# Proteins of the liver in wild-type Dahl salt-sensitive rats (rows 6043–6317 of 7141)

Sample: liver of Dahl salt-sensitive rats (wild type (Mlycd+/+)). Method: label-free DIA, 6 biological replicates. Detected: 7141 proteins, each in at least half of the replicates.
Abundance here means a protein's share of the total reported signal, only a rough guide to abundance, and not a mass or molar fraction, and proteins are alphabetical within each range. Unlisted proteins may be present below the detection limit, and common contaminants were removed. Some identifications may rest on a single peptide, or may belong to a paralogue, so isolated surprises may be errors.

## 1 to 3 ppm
Gene	Protein
A0A0G2K557	
A0A0G2K736	
A0A8I6A583	
A0A8I6ADL4	
A0A8I6AVR1	
A0A8J8XLI9	
Abcg3l3	ATP-binding cassette, subfamily G (WHITE), member 3-like 3
Abt1	Activator of basal transcription 1
Abtb2	Ankyrin repeat and BTB/POZ domain-containing protein 2
Acot9	Acyl-CoA thioesterase 9
Aktip	AKT-interacting protein
Alg1	Chitobiosyldiphosphodolichol beta-mannosyltransferase
Ammecr1l	AMMECR1 like
Ankrd40	Ankyrin repeat domain 40
Ap3m2	AP-3 complex subunit mu-2
Apaf1	Apoptotic protease-activating factor 1
Aqp9	Aquaporin-9
Arfrp1	ADP-ribosylation factor-related protein 1
Arhgap21	Rho GTPase-activating protein 21
Arhgef5	Rho guanine nucleotide exchange factor 5
Arhgef6	Rho guanine nucleotide exchange factor 6
Arid2	AT-rich interactive domain-containing protein 2
Armcx3	Armadillo repeat-containing X-linked protein 3
Arrdc3	Arrestin domain-containing protein 3
Asap1	Arf-GAP with SH3 domain, ANK repeat and PH domain-containing protein 1
Atcay	Caytaxin
Atp11a	Phospholipid-transporting ATPase
Atp5mc1/Atp5mc2/Atp5mc3	ATP synthase F(0) complex subunit C1, mitochondrial
Atp6ap1	V-type proton ATPase subunit S1
B3galt1	Hexosyltransferase
B5DFJ7	
Bche	Carboxylic ester hydrolase
Bcr	Breakpoint cluster region protein
Bicd2	Bicaudal D homolog 2 (Drosophila)
Bok	Bcl-2-related ovarian killer protein
Bpifb1	BPI fold-containing family B member 1
Braf	non-specific serine/threonine protein kinase
Brd7	Bromodomain containing 7
Cadps2	Calcium dependent secretion activator 2
Camk2d	Calcium/calmodulin-dependent protein kinase type II subunit delta
Ccdc115	Vacuolar ATPase assembly protein VMA22
Ccnl1	Cyclin-L1
Cd44	CD44 antigen
Cdc123	Translation initiation factor eIF2 assembly protein
Cdc42bpa	Serine/threonine-protein kinase MRCK alpha
Cib1	Calcium and integrin-binding protein 1
Clec4m	C-type lectin domain family 4 member M
Cnrip1	CB1 cannabinoid receptor-interacting protein 1
Crlf3	Cytokine receptor-like factor 3
Crtc2	CREB-regulated transcription coactivator 2
Ctu1	Cytoplasmic tRNA 2-thiolation protein 1
Cyp2b1	Cytochrome P450 2B1
Cyp7a1	Cytochrome P450 7A1
D3ZR69	
D3ZTJ7	
D3ZVD0	
D3ZWU9	
Dapk3	Death-associated protein kinase 3
Daxx	Death domain-associated protein 6
Dcaf1	DDB1 and CUL4 associated factor 1
Dgka	Diacylglycerol kinase alpha
Dgkd	Diacylglycerol kinase
Dmrt2	Doublesex and mab-3 related transcription factor 2
Dmwd	non-specific serine/threonine protein kinase
Dnajb9	DnaJ homolog subfamily B member 9
Dnajc16	DnaJ homolog subfamily C member 16
Dnajc2	DnaJ homolog subfamily C member 2
Dnmbp	Dynamin-binding protein
Dph2	2-(3-amino-3-carboxypropyl)histidine synthase subunit 2
Dtwd2	tRNA-uridine aminocarboxypropyltransferase
Dtymk	dTMP kinase
Dync2h1	Cytoplasmic dynein 2 heavy chain 1
Eef1akmt4	EEF1A lysine methyltransferase 4
Elp4	Elongator complex protein 4
Enah	Protein enabled homolog
ENSRNOG00000062438	Importin N-terminal domain-containing protein
ENSRNOG00000065855	Ig-like domain-containing protein
ENSRNOG00000068651	L-lactate dehydrogenase A chain
ENSRNOG00000069193	Ig-like domain-containing protein
Entpd2	Ectonucleoside triphosphate diphosphohydrolase 2
Ercc3	General transcription and DNA repair factor IIH helicase/translocase subunit XPB
F13a1	Coagulation factor XIII A chain
F1MAS6	
Fam177a1	Family with sequence similarity 177, member A1
Fam20c	FAM20C
Fbxo38	F-box protein 38
Fem1a	Protein fem-1 homolog A
Fgd5	FYVE, RhoGEF and PH domain containing 5
Flcn	Folliculin
Fmnl3	Formin-like 3
Foxk1	Forkhead box protein K1
Fpgs	Folylpolyglutamate synthase
Fsip2	Fibrous sheath-interacting protein 2
Fyn	Tyrosine-protein kinase Fyn
Gata4	Transcription factor GATA-4
Gbp5	Guanylate binding protein 5
Gcfc2	GC-rich sequence DNA-binding factor 2
Gcgr	Glucagon receptor
Gls	Glutaminase kidney isoform, mitochondrial
Gpr108	Protein GPR108
Gramd2b	GRAM domain-containing protein 2B
Gstp3	Glutathione S-transferase
Gxylt1	Glucoside xylosyltransferase 1
Helb	DNA helicase B
Hfe	Hereditary hemochromatosis protein homolog
Hmg20a	High mobility group protein 20A
Homer2	Homer protein homolog 2
Ikbke	Inhibitor of nuclear factor kappa B kinase subunit epsilon
Il33	Interleukin-33
Irag2	Inositol 1,4,5-triphosphate receptor associated 2
Jmy	Junction mediating and regulatory protein, p53 cofactor
Kank4	KN motif and ankyrin repeat domains 4
Katna1	Katanin p60 ATPase-containing subunit A1
Kbtbd11	Kelch repeat and BTB domain containing 11
Kdelr2	ER lumen protein-retaining receptor 2
Kdm3b	Lysine-specific demethylase
Khdc4	KH homology domain-containing protein 4
Kidins220	Kinase D-interacting substrate of 220 kDa
Kif2a	Kinesin-like protein KIF2A
Klb	Klotho beta
Lamb2	Laminin subunit beta-2
Lipt1	Lipoyl amidotransferase LIPT1, mitochondrial
Llgl1	Lethal(2) giant larvae protein homolog 1
Lmbrd1	Lysosomal cobalamin transport escort protein LMBD1
LOC120102832	RNA-binding protein 12B-A-like
LOC134480898	Glyceraldehyde-3-phosphate dehydrogenase
Lrmda	Leucine rich melanocyte differentiation associated
Lrwd1	Leucine-rich repeat and WD repeat-containing protein 1
Lurap1l	Leucine rich adaptor protein 1-like
Magi3	Membrane-associated guanylate kinase, WW and PDZ domain-containing protein 3
Mars2	Methionine--tRNA ligase, mitochondrial
Med11	Mediator of RNA polymerase II transcription subunit 11
Med15	Mediator of RNA polymerase II transcription subunit 15
Med17	Mediator of RNA polymerase II transcription subunit 17
Med19	Mediator of RNA polymerase II transcription subunit 19
Med4	Mediator of RNA polymerase II transcription subunit 4
Megf9	Multiple epidermal growth factor-like domains protein 9
Mettl16	U6 small nuclear RNA (adenine-(43)-N(6))-methyltransferase
Mettl3	mRNA m(6)A methyltransferase
Mfge8	Lactadherin
Mical2	[F-actin]-monooxygenase MICAL2
Mideas	Mitotic deacetylase associated SANT domain protein
Mnat1	CDK-activating kinase assembly factor MAT1
Mphosph10	U3 small nucleolar ribonucleoprotein protein MPP10
Mphosph6	M phase phosphoprotein 6
Mrpl30	Large ribosomal subunit protein uL30m
Msl1	Male-specific lethal 1 homolog
Mterf4	Transcription termination factor 4, mitochondrial
Mthfd1l	Monofunctional C1-tetrahydrofolate synthase, mitochondrial
Mthfsd	Methenyltetrahydrofolate synthase domain-containing protein
Mturn	Maturin
Nab1	NGFI-A-binding protein 1
Nat2	Arylamine N-acetyltransferase 2
Ncf4	Neutrophil cytosol factor 4
Ndufaf6	NADH dehydrogenase (ubiquinone) complex I, assembly factor 6
Nf1	Neurofibromin
Nfatc2	Nuclear factor of activated T-cells 2
Ngp	Neutrophilic granule protein
Nle1	Notchless protein homolog 1
Nmt2	Glycylpeptide N-tetradecanoyltransferase
Noc2l	NOC2-like nucleolar associated transcriptional repressor
Nova2	NOVA alternative splicing regulator 2
Nr1d1	Nuclear receptor subfamily 1 group D member 1
Nrp1	Neuropilin-1
Nsd3	Nuclear receptor binding SET domain protein 3
Nvl	Nuclear VCP-like
P33monox	Putative monooxygenase p33MONOX
Pacs1	Phosphofurin acidic cluster sorting protein 1
Patl1	Protein PAT1 homolog 1
Pcm1	Pericentriolar material 1
Pde6d	Retinal rod rhodopsin-sensitive cGMP 3',5'-cyclic phosphodiesterase subunit delta
Pgcka1	PDCD10 and GCKIII kinases-associated protein 1
Pgghg	Protein-glucosylgalactosylhydroxylysine glucosidase
Pgm2l1	Phosphoglucomutase 2-like 1
Pigo	Phosphatidylinositol glycan anchor biosynthesis, class O
Pip5k1a	Phosphatidylinositol 4-phosphate 5-kinase type-1 alpha
Pja1	RING-type E3 ubiquitin transferase
Plekhd1	Pleckstrin homology domain-containing family D member 1
Plekhm2	Pleckstrin homology domain-containing family M member 2
Pogz	Pogo transposable element derived with ZNF domain
Pold1	DNA polymerase delta catalytic subunit
Pold2	DNA polymerase delta subunit 2
Polg2	DNA polymerase subunit gamma-2
Polr2m	DNA-directed RNA polymerase II subunit GRINL1A
Polrmt	DNA-directed RNA polymerase
Ppara	Peroxisome proliferator-activated receptor alpha
Ppp1r14a	Protein phosphatase 1 regulatory subunit 14A
Ppp4r2	Protein phosphatase 4, regulatory subunit 2
Ppwd1	Peptidylprolyl isomerase domain and WD repeat-containing protein 1
Prcc	Proline rich mitotic checkpoint control factor
Prph	Peripherin
Pwp2	Periodic tryptophan protein 2 homolog
Q505I4	UPF0235 protein C15orf40 homolog
Q5M845	UPF0462 protein C4orf33 homolog
Q68HB8	
Q6AXR1	
Qtrt2	Queuine tRNA-ribosyltransferase accessory subunit 2
Rab3d	GTP-binding protein Rab-3D
Ramac	RNA guanine-7 methyltransferase activating subunit
Rbfox2	RNA binding protein fox-1 homolog 2
Rbl2	Retinoblastoma-like protein 2
Rbm19	RNA binding motif protein 19
Rc3h1	RING-type E3 ubiquitin transferase
Rcan2	Calcipressin-2
Rcl1	RNA 3'-terminal phosphate cyclase-like protein
Rftn1	Raftlin lipid raft linker 1
Rhou	Ras homolog family member U
Rilpl2	RILP-like protein 2
Riox1	Ribosomal oxygenase 1
Rnase3	Eosinophil cationic protein
Rnasel	Ribonuclease L
Rnf11l2	RING finger protein 11
Rpap2	RNA polymerase II subunit B1 CTD phosphatase Rpap2
Rps19bp1	Active regulator of SIRT1
Rps6kb2	non-specific serine/threonine protein kinase
Rreb1	Ras-responsive element-binding protein 1
Rsrc1	Serine/Arginine-related protein 53
Samd4b	Sterile alpha motif domain containing 4B
Scyl3	SCY1 like pseudokinase 3
Sema4b	Semaphorin 4B
Setdb1	Histone-lysine N-methyltransferase SETDB1
Slc11a1	Natural resistance-associated macrophage protein 1
Slc19a1	Reduced folate transporter
Slc20a2	Sodium-dependent phosphate transporter 2
Slc25a38	Mitochondrial glycine transporter
Slc26a2	Sulfate transporter
Slc35c1	Solute carrier family 35 member C1
Slc4a2	Anion exchange protein 2
Slu7	Pre-mRNA-splicing factor SLU7
Smyd2	N-lysine methyltransferase SMYD2
Snx13	Sorting nexin 13
Sorl1	Sortilin-related receptor
Sp110	Sp110 nuclear body protein
Ssh3	Protein phosphatase Slingshot homolog 3
Stk17b	Serine/threonine-protein kinase 17B
Stk35	Serine/threonine-protein kinase 35
Ston2	Stonin-2
Stx6	Syntaxin-6
Syngr2	Synaptogyrin-2
Taf11	Transcription initiation factor TFIID subunit 11
Taf6	Transcription initiation factor TFIID subunit 6
Tanc1	Protein TANC1
Tarbp1	TAR (HIV-1) RNA binding protein 1
Ten1	TEN1 subunit of CST complex
Tent2	Poly(A) RNA polymerase GLD2
Thada	tRNA (32-2'-O)-methyltransferase regulator THADA
Tjap1	Tight junction associated protein 1
Tmco3	Transmembrane and coiled-coil domains 3
Tnfrsf1a	Tumor necrosis factor receptor superfamily member 1A
Trmt6	tRNA (adenine(58)-N(1))-methyltransferase non-catalytic subunit TRM6
Trmt61a	tRNA (adenine(58)-N(1))-methyltransferase catalytic subunit TRMT61A
Tsr3	18S rRNA aminocarboxypropyltransferase
Tyw3	tRNA wybutosine-synthesizing protein 3 homolog
Upp1	Uridine phosphorylase
Uri1	Protein NNX3
Utp20	UTP20 small subunit processome component
Utp4	U3 small nucleolar RNA-associated protein 4 homolog
Vasn	Vasorin
Vps54	Vacuolar protein sorting-associated protein 54
Vps72	Vacuolar protein sorting-associated protein 72 homolog
Wrap53	Telomerase Cajal body protein 1
Wwp2	E3 ubiquitin-protein ligase
Xpo6	Exportin-6
Ypel5	Protein yippee-like
Zcchc24	Zinc finger CCHC-type containing 24
Zfp512	Zinc finger protein 512
Zfp592	Zinc finger protein 592
Zftraf1	Zinc finger TRAF-type-containing protein 1
Zgpat	Zinc finger CCCH-type with G patch domain-containing protein
Zhx1	Zinc fingers and homeoboxes protein 1
Zmynd11	Zinc finger, MYND-type containing 11
Zmynd8	Zinc finger, MYND-type containing 8
Znf830	Zinc finger protein 830
Znhit2	Zinc finger, HIT-type containing 2
Zwint	Outer kinetochore KNL1 complex subunit ZWINT